**Rattus norvegicus Pcyox1l Pcyox1l protein**

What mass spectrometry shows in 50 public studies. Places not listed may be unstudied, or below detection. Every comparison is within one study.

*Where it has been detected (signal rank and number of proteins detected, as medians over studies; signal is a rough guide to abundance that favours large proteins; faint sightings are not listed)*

- atrial cardiomyocytes — #860 of 4400 (1 study)
- cultured neuronal cells — #1200 of 6300 (1 study)
- prostate — #1100 of 3900 (1 study)
- INS-1E cells — #1800 of 10000 (1 study)
- oligodendrocyte precursor cells — #1100 of 3400 (1 study)
- primitive heart tube — #1700 of 7100 (1 study)
- trigeminal ganglion — #1500 of 4800 (1 study)
- frontal cortex — #1900 of 6700 (1 study)
- R28 cells — #1600 of 4200 (1 study)
- bone marrow mesenchymal stromal cells — #2100 of 7300 (1 study)
- cerebellar white matter — #1700 of 4900 (1 study)
- lung — #2500 of 7600 (2 studies, 2400 to 2600)
- cochlea — #1300 of 2000 (1 study)
- submandibular gland — #2100 of 4700 (1 study)
- heart primordium — #2700 of 7200 (1 study)
- cortical neurons — #1900 of 3300 (2 studies, 980 to 2800)
- nucleus accumbens — #2500 of 5900 (2 studies, 2300 to 2800)
- cardiomyocytes — #2200 of 4200 (2 studies, 1600 to 2700)
- brain — #2000 of 3600 (4 studies, 1300 to 3300)
- medial amygdala — #2300 of 4500 (1 study)
- cerebellum molecular layer — #2600 of 5100 (1 study)
- hippocampus — #2700 of 5600 (5 studies, 1900 to 3500)
- medial prefrontal cortex — #2400 of 4500 (1 study)
- kidney tubules — #2800 of 5900 (1 study)
- kidney — #3400 of 7300 (3 studies, 2700 to 4500)
- PC12 cells — #2400 of 3600 (1 study)
- heart — #2800 of 4600 (5 studies, 2400 to 3900)
- neurointermediate lobe of pituitary — #3500 of 7400 (2 studies, 3100 to 4000)
- right ventricle — #3100 of 5300 (1 study)
- glomerulus — #3300 of 6200 (1 study)
- spinal cord — #3500 of 6700 (2 studies, 2700 to 4300)
- thymus — #2700 of 3800 (1 study)
- heart left ventricle — #2700 of 3900 (1 study)
- right atrium — #3300 of 5700 (1 study)
- left atrium — #3300 of 5600 (1 study)
- INS-1 cells — #3100 of 4600 (1 study)
- left ventricle — #3400 of 5400 (1 study)
- testis — #3900 of 5600 (1 study)

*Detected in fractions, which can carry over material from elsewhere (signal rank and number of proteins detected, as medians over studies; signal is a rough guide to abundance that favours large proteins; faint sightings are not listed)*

- brain, synaptic vesicles — #580 of 3200 (1 study)
- INS-1E cells, membranes — #1200 of 9300 (1 study)
- hippocampus, synaptoneurosomes — #910 of 3800 (1 study)
- frontal cortex, synaptosomes — #1500 of 6700 (1 study)

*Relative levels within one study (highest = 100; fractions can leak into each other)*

- fractions of INS-1E cells: membranes 100, whole 58, nucleus 20, cytoplasm 3

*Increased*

- colonic epithelial cells isolated from male Wistar Munich rats | bile acid diet (1% w/w, 10 days) vs control diet | 1.4x (n=5)

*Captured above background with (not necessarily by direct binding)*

- streptavidin pull-downs of pacSph-labelled sphingolipid-protein complexes from Sgpl1-knockout rat Ins1E cells | UV crosslinking vs no UV, after pacSph labelling | 3x (n=4, technical repeats)

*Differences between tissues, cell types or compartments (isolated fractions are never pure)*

- Rattus norvegicus | brain vs liver | quantified only in brain (n=3)
- Rattus norvegicus | cardiac fibroblasts vs cardiomyocytes | 1.7x lower (n=3)
- Rattus norvegicus INS-1E cells | cytoplasm vs total lysate | 26x lower (n=3)
- Rattus norvegicus INS-1E cells | nucleus vs total lysate | 3x lower (n=3)
- Rattus norvegicus | testis vs kidney | 1.8x lower (n=4)